kctd12.2 (Potassium channel tetramerisation domain-containing 12.2), Danio rerio

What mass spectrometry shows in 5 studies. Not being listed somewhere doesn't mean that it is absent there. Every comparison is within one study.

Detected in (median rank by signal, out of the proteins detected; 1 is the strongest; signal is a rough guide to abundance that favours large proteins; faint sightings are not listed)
• PAC2 cells [no. 130 of 6400 (1 study)]
• atrium [no. 1300 of 5300 (1 study)]
• ventricle [no. 1400 of 5000 (1 study)]
• liver [no. 2800 of 5200 (1 study)]
• sperm [no. 2800 of 4700 (1 study)]
• larval trunk [no. 3500 of 5700 (1 study)]

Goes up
• day 14 (stationary phase) vs day 8 (exponential phase) — zebrafish PAC2 embryonic cell line cultured cells — 1.6-fold (n=4)
• day 28 (late stationary phase) vs day 4 (early exponential phase) — zebrafish PAC2 embryonic cell line cultured cells — 2.1-fold (n=3)
• day 18 (early stationary phase) vs day 7 (mid-exponential phase) — zebrafish PAC2 embryonic cell line cultured cells — 2.1-fold (n=3)